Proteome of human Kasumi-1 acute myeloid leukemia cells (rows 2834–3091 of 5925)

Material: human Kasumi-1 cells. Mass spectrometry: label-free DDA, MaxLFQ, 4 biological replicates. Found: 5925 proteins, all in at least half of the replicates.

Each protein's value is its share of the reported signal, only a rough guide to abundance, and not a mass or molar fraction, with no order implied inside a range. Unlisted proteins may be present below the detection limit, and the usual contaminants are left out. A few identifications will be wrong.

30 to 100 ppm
- ACSF3 – Malonate--CoA ligase ACSF3, mitochondrial
- ANKRD28 – Serine/threonine-protein phosphatase 6 regulatory ankyrin repeat subunit A
- APOBEC3C – DNA dC->dU-editing enzyme APOBEC-3C
- ARID3A – AT-rich interactive domain-containing protein 3A
- ARL3 – ADP-ribosylation factor-like protein 3
- ARMC8 – Armadillo repeat-containing protein 8
- ASF1A – Histone chaperone ASF1A
- BACC1 – BPTF-associated chromatin complex component 1
- BCKDHB – 2-oxoisovalerate dehydrogenase subunit beta, mitochondrial
- BRI3BP – BRI3-binding protein
- BROX – BRO1 domain-containing protein BROX
- C11orf98 – Uncharacterized protein C11orf98
- CAMK2G – Calcium/calmodulin-dependent protein kinase type II subunit gamma
- CC2D1A – Coiled-coil and C2 domain-containing protein 1A
- CCDC93 – Coiled-coil domain-containing protein 93
- CCM2 – Cerebral cavernous malformations 2 protein
- CDK5 – Cyclin-dependent kinase 5
- CDKN2C – Cyclin-dependent kinase 4 inhibitor C
- CHAF1A – Chromatin assembly factor 1 subunit A
- CHD3 – Chromodomain-helicase-DNA-binding protein 3
- CHTF18 – Chromosome transmission fidelity protein 18 homolog
- CMAS – N-acylneuraminate cytidylyltransferase
- COPS8 – COP9 signalosome complex subunit 8
- CORO1B – Coronin-1B
- COX7A2 – Cytochrome c oxidase subunit 7A2, mitochondrial
- CPSF4 – Cleavage and polyadenylation specificity factor subunit 4
- CRACR2A – EF-hand calcium-binding domain-containing protein 4B
- DBT – Lipoamide acyltransferase component of branched-chain alpha-keto acid dehydrogenase complex, mitochondrial
- DHRS4 – Dehydrogenase/reductase SDR family member 4
- DNAJC5 – DnaJ homolog subfamily C member 5
- DOHH – Deoxyhypusine hydroxylase
- DPP9 – Dipeptidyl peptidase 9
- EDIL3 – EGF-like repeat and discoidin I-like domain-containing protein 3
- EGLN1 – Egl nine homolog 1
- EHMT2 – Histone-lysine N-methyltransferase EHMT2
- EIPR1 – EARP and GARP complex-interacting protein 1
- ELMO2 – Engulfment and cell motility protein 2
- ELP2 – Elongator complex protein 2
- ELP3 – Elongator complex protein 3
- ERAL1 – GTPase Era, mitochondrial
- EXOSC3 – Exosome complex component RRP40
- EZH2 – Histone-lysine N-methyltransferase EZH2
- FLAD1 – FAD synthase
- FN3KRP – Ketosamine-3-kinase
- FXN – Frataxin, mitochondrial
- GALE – UDP-glucose 4-epimerase
- GDI1 – Rab GDP dissociation inhibitor alpha
- GID8 – Glucose-induced degradation protein 8 homolog
- GLRX – Glutaredoxin-1
- GM2A – Ganglioside GM2 activator
- GNPNAT1 – Glucosamine 6-phosphate N-acetyltransferase
- GPN1 – GPN-loop GTPase 1
- GSK3B – Glycogen synthase kinase-3 beta
- GTF2H2/GTF2H2C – General transcription factor IIH subunit 2
- GTF3C2 – General transcription factor 3C polypeptide 2
- GYG1 – Glycogenin-1
- H2AX – Histone H2AX
- HELZ – Probable helicase with zinc finger domain
- HMGCL – Hydroxymethylglutaryl-CoA lyase, mitochondrial
- HOMER3 – Homer protein homolog 3
- HS2ST1 – Heparan sulfate 2-O-sulfotransferase 1
- HSF1 – Heat shock factor protein 1
- HSPBP1 – Hsp70-binding protein 1
- IGFBP2 – Insulin-like growth factor-binding protein 2
- IPCEF1 – Interactor protein for cytohesin exchange factors 1
- IRAG2 – Inositol 1,4,5-triphosphate receptor associated 2
- IRAK3 – Interleukin-1 receptor-associated kinase 3
- ISY1 – Pre-mRNA-splicing factor ISY1 homolog
- JPT2 – Jupiter microtubule associated homolog 2
- KBTBD11 – Kelch repeat and BTB domain-containing protein 11
- KDSR – 3-ketodihydrosphingosine reductase
- KMT2D – Histone-lysine N-methyltransferase 2D
- LANCL1 – Glutathione S-transferase LANCL1
- LCP2 – Lymphocyte cytosolic protein 2
- LEMD2 – LEM domain-containing protein 2
- LEMD3 – Inner nuclear membrane protein Man1
- LEO1 – RNA polymerase-associated protein LEO1
- LSM2 – U6 snRNA-associated Sm-like protein LSm2
- LTV1 – Protein LTV1 homolog
- LYPLAL1 – Lysophospholipase-like protein 1
- LYST – Lysosomal-trafficking regulator
- MAK16 – Protein MAK16 homolog
- MAP4K4 – Mitogen-activated protein kinase kinase kinase kinase 4
- MARK2 – Serine/threonine-protein kinase MARK2
- MCU – Calcium uniporter protein, mitochondrial
- Mgu – Uroporphyrinogen-III synthase
- MMAB – Corrinoid adenosyltransferase MMAB
- MON2 – Protein MON2 homolog
- MRPL13 – Large ribosomal subunit protein uL13m
- MRPL39 – Large ribosomal subunit protein mL39
- MRPL45 – Large ribosomal subunit protein mL45
- MRRF – Ribosome-recycling factor, mitochondrial
- MSI2 – RNA-binding protein Musashi homolog 2
- MSRA – Mitochondrial peptide methionine sulfoxide reductase
- MT-CO3 – Cytochrome c oxidase subunit 3
- MTR – Methionine synthase
- MYLK – Myosin light chain kinase, smooth muscle
- NDUFB7 – NADH dehydrogenase [ubiquinone] 1 beta subcomplex subunit 7
- NDUFB9 – NADH dehydrogenase [ubiquinone] 1 beta subcomplex subunit 9
- NDUFC2/NDUFC2-KCTD14 – NADH dehydrogenase [ubiquinone] 1 subunit C2
- NELFE – Negative elongation factor E
- NOA1 – Nitric oxide-associated protein 1
- NR3C1 – Glucocorticoid receptor
- NUBP2 – Cytosolic Fe-S cluster assembly factor NUBP2
- NUCKS1 – Nuclear ubiquitous casein and cyclin-dependent kinase substrate 1
- NUDT2 – Bis(5'-nucleosyl)-tetraphosphatase [asymmetrical]
- ORC4 – Origin recognition complex subunit 4
- OSBPL1A – Oxysterol-binding protein-related protein 1
- PACS1 – Phosphofurin acidic cluster sorting protein 1
- PANK4 – 4'-phosphopantetheine phosphatase
- PDLIM5 – PDZ and LIM domain protein 5
- PDPR – Pyruvate dehydrogenase phosphatase regulatory subunit, mitochondrial
- PELO – Protein pelota homolog
- PEX19/DCAF8 – Peroxisomal biogenesis factor 19
- PIGK – GPI-anchor transamidase
- PNO1 – RNA-binding protein PNO1
- POGLUT2 – Protein O-glucosyltransferase 2
- POLA2 – DNA polymerase alpha subunit B
- POLE – DNA polymerase epsilon catalytic subunit A
- POLR1G – DNA-directed RNA polymerase I subunit RPA34
- POLR2J/POLR2J2/POLR2J3 – DNA-directed RNA polymerase II subunit RPB11-a
- PPIL3 – Peptidyl-prolyl cis-trans isomerase-like 3
- PPM1B – Protein phosphatase 1B
- PPP2R1B – Serine/threonine-protein phosphatase 2A 65 kDa regulatory subunit A beta isoform
- PPP4C – Serine/threonine-protein phosphatase 4 catalytic subunit
- PPP4R1 – Serine/threonine-protein phosphatase 4 regulatory subunit 1
- PRXL2A – Peroxiredoxin-like 2A
- PTP4A2 – Protein tyrosine phosphatase type IVA 2
- QTRT2 – Queuine tRNA-ribosyltransferase accessory subunit 2
- RAD23A – UV excision repair protein RAD23 homolog A
- RALA – Ras-related protein Ral-A
- RBM5 – RNA-binding protein 5
- RDX – Radixin
- REXO4 – RNA exonuclease 4
- RFT1 – Man(5)GlcNAc(2)-PP-dolichol translocation protein RFT1
- RFTN1 – Raftlin
- RNF2 – E3 ubiquitin-protein ligase RING2
- RPL37 – Large ribosomal subunit protein eL37
- RPP40 – Ribonuclease P protein subunit p40
- SAR1B – Small COPII coat GTPase SAR1B
- SCO2 – Protein SCO2 homolog, mitochondrial
- SDCBP – Syntenin-1
- SDF2 – Stromal cell-derived factor 2
- SDF4 – 45 kDa calcium-binding protein
- SEC24B – Protein transport protein Sec24B
- SEPTIN1 – Septin-1
- SERF2 – Small EDRK-rich factor 2
- SETX – Probable helicase senataxin
- SIL1 – Nucleotide exchange factor SIL1
- SLC25A4 – ADP/ATP translocase 1
- SLC7A5 – Large neutral amino acids transporter small subunit 1
- SMARCAD1 – SWI/SNF-related matrix-associated actin-dependent regulator of chromatin subfamily A containing DEAD/H box 1
- SMYD5 – Protein-lysine N-trimethyltransferase SMYD5
- SNX12 – Sorting nexin-12
- SORL1 – Sortilin-related receptor
- SPTLC2 – Serine palmitoyltransferase 2
- SREK1 – Splicing regulatory glutamine/lysine-rich protein 1
- STAMBP – STAM-binding protein
- STAT5B – Signal transducer and activator of transcription 5B
- STRN4 – Striatin-4
- SUN1 – SUN domain-containing protein 1
- TBK1 – Serine/threonine-protein kinase TBK1
- TCF4 – Transcription factor 4
- THNSL1 – Threonine synthase-like 1
- TIMM17B – Mitochondrial import inner membrane translocase subunit Tim17-B
- TLK2 – Serine/threonine-protein kinase tousled-like 2
- TMED1 – Transmembrane emp24 domain-containing protein 1
- TMEM126A – Transmembrane protein 126A
- TNFAIP8L2 – Tumor necrosis factor alpha-induced protein 8-like protein 2
- TRIP11 – Thyroid receptor-interacting protein 11
- TSC22D4 – TSC22 domain family protein 4
- TXN2 – Thioredoxin, mitochondrial
- UBE2T – Ubiquitin-conjugating enzyme E2 T
- UBE3C – Ubiquitin-protein ligase E3C
- UBQLN2 – Ubiquilin-2
- UPF3B – Regulator of nonsense transcripts 3B
- USP19 – Ubiquitin carboxyl-terminal hydrolase 19
- USP4 – Ubiquitin carboxyl-terminal hydrolase 4
- VPS45 – Vacuolar protein sorting-associated protein 45
- VPS51 – Vacuolar protein sorting-associated protein 51 homolog
- ZFP91 – E3 ubiquitin-protein ligase ZFP91
- ZNF143 – Zinc finger protein 143
- ZNF428 – Zinc finger protein 428
- ZNF574 – Zinc finger protein 574
- ZNF598 – E3 ubiquitin-protein ligase ZNF598

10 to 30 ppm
- ABHD12 – Lysophosphatidylserine lipase ABHD12
- ANKLE2 – Ankyrin repeat and LEM domain-containing protein 2
- APIP – Methylthioribulose-1-phosphate dehydratase
- ARAP1 – Arf-GAP with Rho-GAP domain, ANK repeat and PH domain-containing protein 1
- ARFGAP3 – ADP-ribosylation factor GTPase-activating protein 3
- ARFIP1 – Arfaptin-1
- ARHGEF18 – Rho guanine nucleotide exchange factor 18
- ARID1B – AT-rich interactive domain-containing protein 1B
- ARSB – Arylsulfatase B
- BAG3 – BAG family molecular chaperone regulator 3
- BNIP1 – Vesicle transport protein SEC20
- C12orf57 – Protein C10
- C2CD5 – C2 domain-containing protein 5
- CBX4 – E3 SUMO-protein ligase CBX4
- CDC27 – Cell division cycle protein 27 homolog
- CEP350 – Centrosome-associated protein 350
- CLPTM1L – Lipid scramblase CLPTM1L
- CNTRL – Centriolin
- CXXC1 – CXXC-type zinc finger protein 1
- DCTD – Deoxycytidylate deaminase
- DCTN3 – Dynactin subunit 3
- ELMOD2 – ELMO domain-containing protein 2
- EMC8 – ER membrane protein complex subunit 8
- ETFDH – Electron transfer flavoprotein-ubiquinone oxidoreductase, mitochondrial
- EXOSC2 – Exosome complex component RRP4
- FLOT2 – Flotillin-2
- FNBP1 – Formin-binding protein 1
- GTF2B – Transcription initiation factor IIB
- HARS2 – Histidine--tRNA ligase, mitochondrial
- HERC2 – E3 ubiquitin-protein ligase HERC2
- KMT2A – Histone-lysine N-methyltransferase 2A
- LARP4 – La-related protein 4
- LDB1 – LIM domain-binding protein 1
- LIMD1 – LIM domain-containing protein 1
- LRRFIP2 – Leucine-rich repeat flightless-interacting protein 2
- LSG1 – Large subunit GTPase 1 homolog
- MAP7D1 – MAP7 domain-containing protein 1
- MAPRE2 – Microtubule-associated protein RP/EB family member 2
- MFN2 – Mitofusin-2
- MRPL50 – Large ribosomal subunit protein mL50
- NDUFAF3 – NADH dehydrogenase [ubiquinone] 1 alpha subcomplex assembly factor 3
- NIPSNAP3A – Protein NipSnap homolog 3A
- NSUN4 – 5-cytosine rRNA methyltransferase NSUN4
- PAXBP1 – PAX3- and PAX7-binding protein 1
- PDLIM7 – PDZ and LIM domain protein 7
- PGP – Glycerol-3-phosphate phosphatase
- PIK3AP1 – Phosphoinositide 3-kinase adapter protein 1
- PLD1 – Phospholipase D1
- PPFIA1 – Liprin-alpha-1
- PPHLN1 – Periphilin-1
- PRMT3 – Protein arginine N-methyltransferase 3
- PTPN2 – Tyrosine-protein phosphatase non-receptor type 2
- PUM2 – Pumilio homolog 2
- RAB9A – Ras-related protein Rab-9A
- RAP2B – Ras-related protein Rap-2b
- RBM19 – Probable RNA-binding protein 19
- RHOT2 – Mitochondrial Rho GTPase 2
- RING1 – E3 ubiquitin-protein ligase RING1
- RIPK1 – Receptor-interacting serine/threonine-protein kinase 1
- SAP130 – Histone deacetylase complex subunit SAP130
- SFXN2 – Sideroflexin-2
- SLC4A1AP – Kanadaptin
- STAG1 – Cohesin subunit SA-1
- TLE3 – Transducin-like enhancer protein 3
- TMEM30A – Cell cycle control protein 50A
- UBE2E2 – Ubiquitin-conjugating enzyme E2 E2
- UBE2S – Ubiquitin-conjugating enzyme E2 S
- USP34 – Ubiquitin carboxyl-terminal hydrolase 34
- VAV3 – Guanine nucleotide exchange factor VAV3
- VIPAS39 – Spermatogenesis-defective protein 39 homolog
- VPS33B – Vacuolar protein sorting-associated protein 33B
- YTHDC2 – 3'-5' RNA helicase YTHDC2
- ZMAT2 – Zinc finger matrin-type protein 2